# Lipids of primary human omental adipocytes in 3D culture (negative-mode LC-MS)

Primary human omental adipocytes grown in a 3D organotypic model of the omentum were cultured alone for 4 hours as the control for co-culture with SKOV3ip1 ovarian cancer cells. The omentum is a fat pad where ovarian cancer commonly spreads. Complex lipids were profiled by reversed-phase UHPLC-QTOF mass spectrometry in negative ion mode.

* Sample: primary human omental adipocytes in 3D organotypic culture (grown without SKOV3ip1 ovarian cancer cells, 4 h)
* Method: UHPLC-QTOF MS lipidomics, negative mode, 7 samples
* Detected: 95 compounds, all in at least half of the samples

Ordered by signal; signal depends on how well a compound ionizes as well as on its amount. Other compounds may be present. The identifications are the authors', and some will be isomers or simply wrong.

| rank | compound | found in |
| --- | --- | --- |
| 1 | TG 52:3 | 7/7 |
| 2 | TG 52:2 | 7/7 |
| 3 | TG 54:3 | 7/7 |
| 4 | TG 54:4 | 7/7 |
| 5 | TG 50:2 | 7/7 |
| 6 | TG 50:1 | 7/7 |
| 7 | TG 52:4 | 7/7 |
| 8 | TG 54:2 | 7/7 |
| 9 | TG 48:1 | 7/7 |
| 10 | TG 50:3 | 6/7 |
| 11 | TG 52:1 | 7/7 |
| 12 | TG 54:5 | 7/7 |
| 13 | TG 48:2 | 7/7 |
| 14 | TG 48:0 | 7/7 |
| 15 | TG 46:1 | 6/7 |
| 16 | TG 48:3 | 6/7 |
| 17 | TG 52:5 | 6/7 |
| 18 | TG 50:4 | 6/7 |
| 19 | TG 54:6 | 6/7 |
| 20 | TG 51:2 | 6/7 |
| 21 | TG 46:0 | 7/7 |
| 22 | TG 56:3 | 6/7 |
| 23 | TG 46:2 | 6/7 |
| 24 | TG 54:1 | 6/7 |
| 25 | TG 50:0 | 7/7 |
| 26 | TG 56:4 | 6/7 |
| 27 | TG 51:3 | 6/7 |
| 28 | TG 56:5 | 4/7 |
| 29 | TG 56:6 | 6/7 |
| 30 | TG 49:1 | 6/7 |
| 31 | TG 44:1 | 6/7 |
| 32 | TG 51:1 | 6/7 |
| 33 | TG 49:2 | 6/7 |
| 34 | TG 53:3 | 6/7 |
| 35 | TG 56:2 | 6/7 |
| 36 | TG 53:4 | 6/7 |
| 37 | TG 53:2 | 6/7 |
| 38 | TG 52:0 | 7/7 |
| 39 | TG 56:7 | 6/7 |
| 40 | TG 46:3 | 5/7 |
| 41 | TG 58:6 | 6/7 |
| 42 | TG 56:1 | 6/7 |
| 43 | TG 51:4 | 5/7 |
| 44 | TG 50:5 | 5/7 |
| 45 | TG 53:1 | 5/7 |
| 46 | TG 49:3 | 5/7 |
| 47 | TG 49:0 | 4/7 |
| 48 | TG 58:2 | 6/7 |
| 49 | TG 44:2 | 5/7 |
| 50 | TG 52:6 | 5/7 |
| 51 | TG 14:0_14:0_14:0 | 5/7 |
| 52 | TG 58:5 | 4/7 |
| 53 | TG 60:2 | 6/7 |
| 54 | TG 58:1 | 6/7 |
| 55 | TG 58:3 | 6/7 |
| 56 | TG 58:8 | 4/7 |
| 57 | TG 58:7 | 6/7 |
| 58 | TG 58:4 | 4/7 |
| 59 | TG 54:7 | 5/7 |
| 60 | TG 60:3 | 6/7 |
| 61 | SM 18:1;O2/16:0 | 7/7 |
| 62 | Cer 34:1;O2 | 7/7 |
| 63 | Cer 40:1;O2 | 7/7 |
| 64 | TG 62:3 | 4/7 |
| 65 | Cer 42:1;O2 | 7/7 |
| 66 | PC 34:2 | 7/7 |
| 67 | PE P-34:2 | 7/7 |
| 68 | SM 40:1;O2 | 7/7 |
| 69 | SM 34:1;O2 | 7/7 |
| 70 | Cer 41:1;O2 | 7/7 |
| 71 | PC 36:2 | 7/7 |
| 72 | PE P-36:2 | 7/7 |
| 73 | Cer 40:2;O2 | 7/7 |
| 74 | Cer 38:1;O2 | 7/7 |
| 75 | SM 16:1;O2/20:0 | 6/7 |
| 76 | PE P-34:1 | 7/7 |
| 77 | SM 38:1;O2 | 7/7 |
| 78 | PI 38:4 | 7/7 |
| 79 | PE P-36:1 | 7/7 |
| 80 | PC P-34:2 | 7/7 |
| 81 | PE 38:4 | 6/7 |
| 82 | SM 42:1;O2 | 5/7 |
| 83 | PE P-38:4 | 7/7 |
| 84 | SM 41:1;O2 | 5/7 |
| 85 | SM 40:2;O2 | 4/7 |
| 86 | PE P-38:5 | 7/7 |
| 87 | PC 36:3 | 7/7 |
| 88 | Cer 34:2;O2 | 7/7 |
| 89 | PC 36:1 | 7/7 |
| 90 | SM 18:1;O2/16:1 | 4/7 |
| 91 | Cer 36:1;O2 | 7/7 |
| 92 | SM 34:0;O2 | 4/7 |
| 93 | PC 36:4 | 7/7 |
| 94 | SM 18:2;O2/23:0 | 4/7 |
| 95 | PE 34:2 | 7/7 |

Triacylglycerols with 16- and 18-carbon chains, led by TG 52:3 and TG 52:2, dominate, reflecting the adipocyte lipid droplet. Ceramides, sphingomyelins, plasmalogen PE and PI 38:4 are detected at much lower rank.